== SRR, Serine racemase, Chlorocebus sabaeus ==

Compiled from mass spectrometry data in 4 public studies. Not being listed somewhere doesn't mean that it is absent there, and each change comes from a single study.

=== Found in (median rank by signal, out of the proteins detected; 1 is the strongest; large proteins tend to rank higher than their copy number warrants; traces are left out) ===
Vero E6 cells	#1900 of 6100 (1 study)
Vero E6 cells (Chlorocebus sabaeus with Severe acute respiratory syndrome coronavirus 2)	#1700 of 4400 (3 studies, 1600 to 1900)
COS-7 cells	#5400 of 7900 (1 study)